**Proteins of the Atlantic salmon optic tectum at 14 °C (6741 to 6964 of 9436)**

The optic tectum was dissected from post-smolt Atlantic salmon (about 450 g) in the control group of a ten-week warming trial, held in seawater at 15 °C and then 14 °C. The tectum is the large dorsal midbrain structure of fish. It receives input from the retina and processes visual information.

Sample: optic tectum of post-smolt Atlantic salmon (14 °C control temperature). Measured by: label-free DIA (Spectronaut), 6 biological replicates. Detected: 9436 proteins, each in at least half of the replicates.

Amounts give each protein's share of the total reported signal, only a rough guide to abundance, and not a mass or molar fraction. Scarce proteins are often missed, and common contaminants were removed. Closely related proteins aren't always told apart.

6741. LOC106602055 – Carboxypeptidase [A0A1S3RC94]  7.8 ppm, seen in 3 of 6
6742. LOC106578518 – RNA-binding protein 42 [A0A1S3NBR1]  7.8 ppm
6743. cpsf3l – Integrator complex subunit 11 [A0A1S3MGH4]  7.8 ppm
6744. PHS2 – 4a-hydroxytetrahydrobiopterin dehydratase [B5X9C8]  7.8 ppm
6745. LOC106612984 – Sacsin-like isoform X1 [A0A1S3T0V4]  7.8 ppm
6746. LOC106601005 – Cyclin-dependent kinase 12-like isoform X1 [A0A1S3S5B9]  7.8 ppm, seen in 5 of 6
6747. LOC106580942 – Schwannomin-interacting protein 1 isoform X1 [A0A1S3NRG3]  7.8 ppm
6748. ndufaf7 – Protein arginine methyltransferase NDUFAF7 [A0A1S3M8J3]  7.8 ppm
6749. LOC106611008 – Protein Z-dependent protease inhibitor-like [A0A1S3SPJ9]  7.8 ppm
6750. fuk – L-fucose kinase [A0A1S3KL30]  7.8 ppm
6751. LOC106567079 – Arf-GAP with GTPase, ANK repeat and PH domain-containing protein 1-like isoform X1 [A0A1S3LKC2]  7.8 ppm
6752. LOC106612107 – Glypican-4-like isoform X1 [A0A1S3SVS9]  7.8 ppm
6753. LOC106565868 – Rap1 GTPase-activating protein 1-like isoform X1 [A0A1S3LDC5]  7.8 ppm
6754. ISOC2 – Isochorismatase domain-containing protein 2, mitochondrial [B5X7K1]  7.8 ppm
6755. LOC106576776 – inositol-polyphosphate 5-phosphatase [A0A1S3N3N5]  7.8 ppm
6756. LOC106611119 – Fermitin family homolog 2-like isoform X1 [A0A1S3SQ48]  7.8 ppm
6757. LOC100380704 – Lymphocyte antigen 75 [A0A1S3MUP0]  7.8 ppm
6758. LOC106608644 – DENN domain-containing protein 4C-like isoform X1 [A0A1S3SCX8]  7.8 ppm
6759. LOC106580977 – Neurobeachin-like isoform X1 [A0A1S3NRL6]  7.7 ppm
6760. LOC106582890 – DNA topoisomerase I [A0A1S3P339]  7.7 ppm, seen in 5 of 6
6761. stub1 – E3 ubiquitin-protein ligase CHIP [A0A1S3NGT7]  7.7 ppm
6762. LOC106603301 – TBC1 domain family member 8B-like isoform X1 [A0A1S3RJ75]  7.7 ppm
6763. LOC106595912 – RAD50-interacting protein 1-like [A0A1S3QTK9]  7.7 ppm
6764. LOC106589946 – Nuclear factor 1 [A0A1S3Q7L2]  7.7 ppm, seen in 5 of 6
6765. LOC106574310 – Intersectin-1-like isoform X1 [A0A1S3MQZ1]  7.7 ppm
6766. LIMS1 – LIM domain-containing protein [B5X112]  7.7 ppm
6767. LOC106612652 – Bleomycin hydrolase [A0A1S3SYT5]  7.7 ppm
6768. NUDC1 – NudC domain-containing protein 1 [B5X3U3]  7.7 ppm
6769. LOC106562949 – Torsin [A0A1S3KY86]  7.7 ppm
6770. AMBP – Protein AMBP [B5XD04]  7.7 ppm
6771. fbxw12 – F-box/WD repeat-containing protein 12 [A0A1S3MD89]  7.7 ppm
6772. ears2 – Probable glutamate--tRNA ligase, mitochondrial [C0HBB8]  7.7 ppm
6773. vars2 – Valine--tRNA ligase [A0A1S3Q2K4]  7.7 ppm
6774. LOC106590432 – 5'-AMP-activated protein kinase subunit gamma-2-like isoform X1 [A0A1S3QAD4]  7.7 ppm
6775. LOC106591935 – FK506-binding protein-like [A0A1S3QFA1]  7.7 ppm
6776. LOC106590173 – UBX domain-containing protein 1-B isoform X1 [A0A1S3Q8N0]  7.7 ppm
6777. LOC106577690 – UDP-glucuronosyltransferase 1-2-like isoform X1 [A0A1S3N8T1]  7.7 ppm
6778. LOC106601482 – Protein shisa-6 homolog isoform X1 [A0A1S3RBR9]  7.7 ppm
6779. LOC106576813 – Protein FAM45A-like [A0A1S3N2W8]  7.7 ppm
6780. LOC106582334 – Diacylglycerol kinase [A0A1S3NZT6]  7.7 ppm
6781. LOC106573983 – TBC1 domain family member 23-like [A0A1S3MQ35]  7.7 ppm
6782. LOC106569987 – DNA helicase [A0A1S3M315]  7.7 ppm
6783. LOC106600918 – Pre-B-cell leukemia transcription factor 1-like isoform X1 [A0A1S3R8L1]  7.7 ppm, seen in 3 of 6
6784. sorl1 – Sortilin-related receptor [A0A1S3NRA8]  7.7 ppm, seen in 5 of 6
6785. LOC106608398 – Eukaryotic translation initiation factor 4E type 2-like [A0A1S3SBS6]  7.7 ppm
6786. LOC106593278 – Epidermal growth factor receptor kinase substrate 8-like protein 2 [A0A1S3QJB2]  7.7 ppm
6787. PDCL3 – Phosducin-like 3-1 [B5DGT7]  7.6 ppm
6788. LOC106577918 – Uncharacterized protein C7orf43 homolog [A0A1S3N997]  7.6 ppm
6789. LOC106608870 – UPF0687 protein C20orf27 homolog [A0A1S3SDW3]  7.6 ppm
6790. LOC106561533 – Protein LSM14 homolog A-like isoform X1 [A0A1S3KRX6]  7.6 ppm
6791. LOC106580096 – Small G protein signaling modulator 1-like isoform X1 [A0A1S3NLD2]  7.6 ppm
6792. LOC106607814 – RalBP1-associated Eps domain-containing protein 1-like isoform X1 [A0A1S3S8J1]  7.6 ppm
6793. LOC106599029 – Homer protein homolog 3-like isoform X1 [A0A1S3R1F5]  7.6 ppm
6794. LOC106588402 – Major histocompatibility complex class I-related gene protein-like [A0A1S3PYN4]  7.6 ppm
6795. U334 – Probable UPF0334 kinase-like protein C1orf57 [B5XCR0]  7.6 ppm
6796. ksr2 – non-specific serine/threonine protein kinase [A0A1S3NJQ9]  7.6 ppm
6797. prkacb – cAMP-dependent protein kinase [A0A1S3T3E7]  7.6 ppm
6798. LOC106582151 – WD repeat-containing protein mio-like [A0A1S3NYF5]  7.6 ppm
6799. LOC106594225 – RNA polymerase-associated protein LEO1 [C0HBJ3]  7.6 ppm
6800. LOC106611356 – Thioredoxin-related transmembrane protein 1-like [A0A1S3SRL6]  7.6 ppm
6801. LOC106583239 – SWI/SNF complex subunit SMARCC2-like isoform X1 [A0A1S3P4X2]  7.6 ppm
6802. LOC106603813 – CDKN2AIP N-terminal-like protein [A0A1S3RP11]  7.6 ppm
6803. setd7 – [histone H3]-lysine(4) N-methyltransferase [A0A1S3RTC6]  7.6 ppm
6804. LOC106573851 – Non-homologous end-joining factor 1-like isoform X1 [A0A1S3MNH5]  7.6 ppm
6805. LOC106563727 – Pre-mRNA-splicing factor RBM22 [A0A1S3L255]  7.6 ppm
6806. LOC106570897 – methenyltetrahydrofolate cyclohydrolase [A0A1S3M6W9]  7.6 ppm
6807. LOC106565553 – Arrestin domain-containing protein 1-like isoform X1 [A0A1S3LBT1]  7.6 ppm
6808. LOC106606272 – Oxidoreductase GLYR1 isoform X2 [A0A1S3S0C0]  7.6 ppm
6809. lactb2 – Endoribonuclease LACTB2 [A0A1S3LVV8]  7.6 ppm
6810. LOC106575950 – ubiquitinyl hydrolase 1 [A0A1S3MYE9]  7.6 ppm
6811. KAD6 – Adenylate kinase isoenzyme 6 [B5X3S3]  7.6 ppm
6812. CPSF2 – Cleavage and polyadenylation specificity factor subunit 2 [B5X4U8]  7.6 ppm
6813. CSTF3 – Cleavage stimulation factor 77 kDa subunit [C0HA06]  7.6 ppm
6814. LOC106582091 – Radixin isoform X1 [A0A1S3NY37]  7.6 ppm
6815. LOC106560907 – YTH domain-containing family protein [A0A1S3KMG4]  7.6 ppm
6816. LOC106565962 – Forkhead box protein J3-like [A0A1S3LDU5]  7.6 ppm
6817. LOC106601396 – E3 ubiquitin-protein ligase [A0A1S3R9L0]  7.6 ppm
6818. sec14l2 – SEC14-like protein 2 isoform X1 [A0A1S3PE49]  7.5 ppm
6819. LOC106561768 – Tight junction protein ZO-1-like [A0A1S3KS76]  7.5 ppm
6820. fkbp7 – peptidylprolyl isomerase [A0A1S3NWU8]  7.5 ppm, seen in 4 of 6
6821. LOC106612577 – Huntingtin-interacting protein 1-like isoform X1 [A0A1S3SYB2]  7.5 ppm
6822. LOC106584500 – Protein MON2 homolog [A0A1S3PCN3]  7.5 ppm
6823. FRI3 – Ferritin [B5XEU8]  7.5 ppm
6824. LOC106591816 – FYVE, RhoGEF and PH domain-containing protein 1-like [A0A1S3QGI6]  7.5 ppm
6825. LOC106571749 – Kelch-like protein 29 isoform X1 [A0A1S3MCG5]  7.5 ppm
6826. MTND – Acireductone dioxygenase [B5XAF3]  7.5 ppm
6827. neo1 – Neogenin [A0A1S3KXA0]  7.5 ppm
6828. LOC106585699 – Alpha-1-antitrypsin-like [A0A1S3PJ46]  7.5 ppm
6829. LOC106603541 – Uncharacterized protein isoform X1 [A0A1S3RKP1]  7.5 ppm
6830. LOC106580976 – Serine/threonine-protein kinase DCLK1-like isoform X1 [A0A1S3NRM3]  7.5 ppm
6831. LOC106581829 – Pre-mRNA-processing factor 40 homolog A-like isoform X1 [A0A1S3NWB7]  7.5 ppm
6832. trove2 – 60 kDa SS-A/Ro ribonucleoprotein [A0A1S3QYS0]  7.5 ppm
6833. LOC106597525 – Protocadherin gamma-A12-like [A0A1S3QVP4]  7.5 ppm
6834. RB33B – Ras-related protein Rab-33B [B9EQG6]  7.5 ppm
6835. LOC106575246 – Interferon-induced protein 44-like [A0A1S3MVH4]  7.5 ppm
6836. LOC106568432 – Guanine nucleotide-binding protein subunit gamma [A0A1S3LTB9]  7.5 ppm
6837. gak – Cyclin-G-associated kinase isoform X1 [A0A1S3PKC8]  7.5 ppm
6838. LOC106601046 – Plexin domain-containing protein 1-like isoform X1 [A0A1S3R7Q7]  7.5 ppm
6839. LOC106579145 – E3 ubiquitin-protein ligase UBR5-like isoform X1 [A0A1S3NFJ3]  7.5 ppm
6840. LOC106563145 – NMDA receptor synaptonuclear signaling and neuronal migration factor-like [A0A1S3KYU6]  7.5 ppm
6841. cog3 – Conserved oligomeric Golgi complex subunit 3 [A0A1S3NWR3]  7.5 ppm, seen in 4 of 6
6842. golga2 – Golgin subfamily A member 2 isoform X1 [A0A1S3L053]  7.5 ppm
6843. LOC106598210 – Huntingtin-like [A0A1S3QXX0]  7.5 ppm
6844. LOC106570101 – Tripartite motif-containing protein 46-like isoform X1 [A0A1S3M2Y3]  7.5 ppm
6845. LOC106581166 – Serine/threonine-protein kinase TAO1 [A0A1S3NSY8]  7.5 ppm
6846. trim67 – Tripartite motif-containing protein 67 [A0A1S3S8H3]  7.5 ppm
6847. LOC106585805 – Drebrin-like protein B [A0A1S3PJT4]  7.5 ppm
6848. LOC106572548 – Membrane-associated guanylate kinase, WW and PDZ domain-containing protein 3-like isoform X1 [A0A1S3MGG6]  7.5 ppm
6849. LOC106600433 – THO complex subunit 1-like [A0A1S3R5Z4]  7.5 ppm
6850. gripap1 – GRIP1-associated protein 1 isoform X1 [A0A1S3LGT2]  7.5 ppm
6851. LOC106592324 – Annexin [A0A1S3QGN2]  7.5 ppm, seen in 4 of 6
6852. LOC106573240 – RBR-type E3 ubiquitin transferase [A0A1S3MK50]  7.5 ppm
6853. LOC106563705 – Sodium/hydrogen exchanger [A0A1S3L2F5]  7.5 ppm
6854. LOC106567020 – non-specific serine/threonine protein kinase [A0A1S3LKA1]  7.5 ppm
6855. LOC106607994 – Ras-related protein Rab [A0A1S3S9P2]  7.5 ppm
6856. LOC106606674 – Neuronal pentraxin-2-like [A0A1S3S263]  7.5 ppm
6857. hip1r – Huntingtin-interacting protein 1-related protein isoform X1 [A0A1S3NMX8]  7.4 ppm
6858. LOC106564954 – SWI/SNF-related matrix-associated actin-dependent regulator of chromatin subfamily E member 1-like isoform X1 [A0A1S3L919]  7.4 ppm
6859. bsdc1 – BSD domain-containing protein 1 isoform X1 [A0A1S3SNV8]  7.4 ppm
6860. glmn – Glomulin isoform X1 [A0A1S3R110]  7.4 ppm
6861. gjc2 – Gap junction protein [A0A1S3LYR5]  7.4 ppm
6862. LOC106565221 – Disks large-associated protein 4-like isoform X1 [A0A1S3LAR3]  7.4 ppm
6863. BPI – Bactericidal permeability-increasing protein [B5X1K1]  7.4 ppm
6864. SFXN2 – Sidoreflexin [B5X5M1]  7.4 ppm
6865. LOC106565702 – Nuclear pore complex protein Nup214-like isoform X1 [A0A1S3LCJ1]  7.4 ppm
6866. LOC106567076 – Phosphatidylinositol 5-phosphate 4-kinase type-2 gamma [A0A1S3LLM9]  7.4 ppm
6867. LOC106575191 – Ras-related protein ralB-B-like isoform X1 [A0A1S3MUU8]  7.4 ppm
6868. LOC106573286 – mitogen-activated protein kinase [A0A1S3MLI2]  7.4 ppm
6869. LOC106571050 – YLP motif-containing protein 1-like [A0A1S3M7W7]  7.4 ppm
6870. GLRX1 – Glutaredoxin-1 [B5XBD7]  7.4 ppm
6871. LOC100380629 – AP-1 complex subunit gamma [A0A1S3R4I3]  7.4 ppm
6872. LOC106589909 – Ribosome-binding protein 1-like isoform X1 [A0A1S3Q777]  7.4 ppm
6873. LOC106591047 – Kinesin-associated protein 3-like [A0A1S3QE58]  7.4 ppm
6874. emg1 – Ribosomal RNA small subunit methyltransferase NEP1 [A0A1S3N1X9]  7.4 ppm
6875. chmp6 – Charged multivesicular body protein 6 [A0A1S3SV98]  7.4 ppm
6876. CAN1 – Calpain-1 catalytic subunit [C0HAB5]  7.4 ppm
6877. lpcat1 – Lysophosphatidylcholine acyltransferase 1 isoform X1 [A0A1S3M426]  7.4 ppm
6878. LOC106577487 – RNA helicase [A0A1S3N6C9]  7.4 ppm
6879. LOC106604138 – THO complex subunit 3-like [A0A1S3RNV3]  7.4 ppm
6880. LOC106572259 – Protein bassoon-like isoform X1 [A0A1S3MFW0]  7.4 ppm
6881. kiaa1147 – DENN domain-containing protein 11 [A0A1S3KPW5]  7.4 ppm
6882. LOC106570936 – Golgi phosphoprotein 3-like [A0A1S3M7S6]  7.4 ppm
6883. LOC106585475 – Citron Rho-interacting kinase-like isoform X1 [A0A1S3PHW8]  7.4 ppm
6884. LOC106592095 – NACHT, LRR and PYD domains-containing protein 1-like [A0A1S3QHP6]  7.4 ppm, seen in 3 of 6
6885. GGPPS – Geranylgeranyl pyrophosphate synthetase [B5X3H4]  7.4 ppm
6886. LOC106595689 – Protein BUD31 homolog [A0A1S3QT07]  7.4 ppm
6887. LOC106609517 – Sodium-coupled neutral amino acid transporter 2-like isoform X1 [A0A1S3SHT6]  7.4 ppm
6888. LOC106573203 – Cytochrome P450 2F2-like isoform X1 [A0A1S3MK61]  7.4 ppm
6889. PRP4 – U4/U6 small nuclear ribonucleoprotein Prp4 [B5X168]  7.4 ppm
6890. LOC106562632 – Transmembrane emp24 domain-containing protein 2-like isoform X1 [A0A1S3KWM3]  7.4 ppm
6891. NOL5 – Nucleolar protein 5 [B5X218]  7.4 ppm
6892. LOC106573324 – Guanine nucleotide-binding protein G(I) subunit alpha-1-like [A0A1S3MKN6]  7.4 ppm
6893. LOC106579950 – Phosphatidylinositol-3-phosphate phosphatase [A0A1S3NKY9]  7.4 ppm
6894. LOC106561915 – Katanin p80 WD40 repeat-containing subunit B1 [A0A1S3KTX6]  7.4 ppm
6895. dennd6a – Protein DENND6A [A0A1S3P8I1]  7.4 ppm
6896. pdzd8 – PDZ domain-containing protein 8 isoform X1 [A0A1S3S1Y6]  7.4 ppm
6897. EDF1 – Endothelial differentiation-related factor 1 homolog [B5DGP7]  7.4 ppm
6898. LOC106575548 – Prostaglandin F2 receptor negative regulator-like [A0A1S3MWM4]  7.3 ppm
6899. LOC106571475 – Centrosomal protein of 170 kDa protein B-like isoform X1 [A0A1S3MA92]  7.3 ppm
6900. LOC106564826 – Interferon regulatory factor 2-binding protein 2-B-like [A0A1S3L7E7]  7.3 ppm
6901. LOC106578267 – E3 ubiquitin protein ligase [A0A1S3NAB0]  7.3 ppm
6902. LOC106575761 – CCR4-NOT transcription complex subunit 10 [A0A1S3MXI5]  7.3 ppm
6903. LOC106602152 – Neuronal acetylcholine receptor subunit beta-2-like [A0A1S3RCL2]  7.3 ppm
6904. LOC106586265 – Muscleblind-like protein 2a isoform X1 [A0A1S3PML1]  7.3 ppm
6905. LOC106601113 – Ubiquitin domain-containing protein UBFD1-like isoform X1 [A0A1S3R9V0]  7.3 ppm
6906. LOC106569887 – GTP-binding protein Rit1-like [A0A1S3M1J7]  7.3 ppm
6907. LOC106576502 – Protein FAM3C-like [A0A1S3N2F0]  7.3 ppm
6908. LOC106572314 – Calcium/calmodulin-dependent protein kinase type 1B-like isoform X1 [A0A1S3MF73]  7.3 ppm, seen in 4 of 6
6909. LOC106565889 – Endothelin-converting enzyme 1-like isoform X1 [A0A1S3LDI8]  7.3 ppm
6910. LOC106561234 – C-Jun-amino-terminal kinase-interacting protein 2-like isoform X1 [A0A1S3KP25]  7.3 ppm
6911. ovca2 – Esterase OVCA2 [A0A1S3L2G5]  7.3 ppm
6912. LOC106567126 – Cip1-interacting zinc finger protein-like isoform X1 [A0A1S3LKP3]  7.3 ppm
6913. stab2 – Stabilin-2 [A0A1S3SGH7]  7.3 ppm, seen in 4 of 6
6914. LOC106603721 – Adapter molecule crk-like [A0A1S3RLN0]  7.3 ppm
6915. LOC106571556 – 1-phosphatidylinositol 4,5-bisphosphate phosphodiesterase [A0A1S3MAY6]  7.3 ppm
6916. LOC106602987 – Neurexin-2-like isoform X1 [A0A1S3RIE9]  7.3 ppm
6917. LOC106581894 – Ras/Rap GTPase-activating protein SynGAP-like isoform X1 [A0A1S3NWQ1]  7.3 ppm
6918. LOC106592319 – Low-density lipoprotein receptor-related protein 1-like [A0A1S3QH67]  7.3 ppm
6919. LOC106591789 – Coiled-coil domain-containing protein R3HCC1L-like isoform X1 [A0A1S3QEU8]  7.3 ppm
6920. prrc2c – Protein PRRC2C isoform X1 [A0A1S3PB67]  7.3 ppm
6921. LOC106571015 – Sorting nexin-17 [A0A1S3M7F5]  7.3 ppm
6922. LOC106581027 – Breast carcinoma-amplified sequence 3-like [A0A1S3NRX2]  7.3 ppm
6923. LOC106585435 – peptidylprolyl isomerase [A0A1S3PI79]  7.3 ppm
6924. clpb – Caseinolytic peptidase B protein homolog [A0A1S3T2B5]  7.3 ppm
6925. depdc5 – DEP domain-containing protein 5 isoform X1 [A0A1S3L7Z7]  7.3 ppm
6926. LOC106582389 – NEDD8-conjugating enzyme UBE2F-like [A0A1S3P080]  7.3 ppm
6927. LOC106603687 – Heparin cofactor 2-like [A0A1S3RLE8]  7.3 ppm
6928. LOC106585139 – Rab-like protein 6 isoform X1 [A0A1S3PFK5]  7.3 ppm
6929. LOC106580689 – WD repeat and FYVE domain-containing protein 1 [A0A1S3NQL1]  7.3 ppm, seen in 5 of 6
6930. LOC106566674 – Metabotropic glutamate receptor 7-like [A0A1S3LHJ0]  7.3 ppm
6931. LOC106574331 – Muscleblind-like protein 2a isoform X1 [A0A1S3MR37]  7.3 ppm
6932. LOC106613626 – Homer protein homolog 3-like isoform X1 [A0A1S3T4Q1]  7.3 ppm
6933. LOC106584335 – GCS light chain [A0A1S3PBH2]  7.3 ppm
6934. s100z – Protein S100 [A0A1S3LSA5]  7.3 ppm, seen in 5 of 6
6935. LOC106588322 – Guanylate cyclase [A0A1S3PY71]  7.3 ppm, seen in 5 of 6
6936. dpy19l3 – Probable C-mannosyltransferase DPY19L3 isoform X1 [A0A1S3PTM9]  7.3 ppm
6937. LOC106574216 – Lipoma-preferred partner homolog [A0A1S3MQK1]  7.3 ppm
6938. LOC106600914 – Manganese-transporting ATPase 13A1-like [A0A1S3R8K8]  7.3 ppm
6939. LOC106568727 – 3-keto-steroid reductase-like isoform X1 [A0A1S3LVC1]  7.3 ppm
6940. LOC106581675 – Collagen alpha-1(XVIII) chain-like isoform X2 [A0A1S3NVB5]  7.3 ppm
6941. LOC106589453 – Lethal(2) giant larvae protein homolog 2-like [A0A1S3Q4L4]  7.3 ppm
6942. hecw2 – HECT-type E3 ubiquitin transferase [A0A1S3PL99]  7.2 ppm
6943. KCTD6 – BTB/POZ domain-containing protein KCTD6 [B5XCE6]  7.2 ppm
6944. LOC106600345 – Heterogeneous nuclear ribonucleoprotein C-like isoform X1 [A0A1S3R439]  7.2 ppm
6945. lmtk3 – Serine/threonine-protein kinase LMTK3 isoform X1 [A0A1S3RY28]  7.2 ppm
6946. LOC106599747 – RanBP-type and C3HC4-type zinc finger-containing protein 1-like isoform X1 [A0A1S3R3U5]  7.2 ppm
6947. robo1 – Roundabout homolog 1 [A0A1S3T283]  7.2 ppm
6948. LOC106604114 – Netrin receptor UNC5A-like isoform X1 [A0A1S3RP00]  7.2 ppm
6949. LOC106569607 – Epidermal growth factor receptor substrate 15-like 1 isoform X1 [A0A1S3M0A1]  7.2 ppm
6950. LOC106562086 – RNA helicase [A0A1S3KTV4]  7.2 ppm
6951. LOC106582296 – GDP-fucose protein O-fucosyltransferase 2 [A0A1S3NZJ9]  7.2 ppm
6952. VRK1 – Serine/threonine-protein kinase VRK1 [B5X850]  7.2 ppm
6953. LOC106561990 – Cadherin-8-like isoform X1 [A0A1S3KUI1]  7.2 ppm
6954. ppwd1 – Peptidylprolyl isomerase domain and WD repeat-containing protein 1 [A0A1S3LT62]  7.2 ppm
6955. cep131 – Centrosomal protein of 131 kDa isoform X1 [A0A1S3SUX3]  7.2 ppm, seen in 4 of 6
6956. ptpn9 – Tyrosine-protein phosphatase non-receptor type 9 isoform X1 [A0A1S3KLC0]  7.2 ppm, seen in 5 of 6
6957. LOC106598107 – Probable G-protein coupled receptor 158 [A0A1S3QX34]  7.2 ppm
6958. LOC106564201 – Trichohyalin-like isoform X1 [A0A1S3L425]  7.2 ppm
6959. LOC106582460 – Disintegrin and metalloproteinase domain-containing protein 23-like isoform X1 [A0A1S3P0B2]  7.2 ppm
6960. LOC106603011 – EMILIN-1-like isoform X1 [A0A1S3RII4]  7.2 ppm, seen in 4 of 6
6961. LOC106582009 – Raftlin-like isoform X1 [A0A1S3NXI8]  7.2 ppm
6962. SRP09 – Signal recognition particle 9 kDa protein [B5XC93]  7.2 ppm
6963. LOC106579303 – Syntaxin-4-like [A0A1S3NH62]  7.2 ppm
6964. LOC106579689 – V-set and transmembrane domain-containing protein 2A-like [A0A1S3NIS3]  7.2 ppm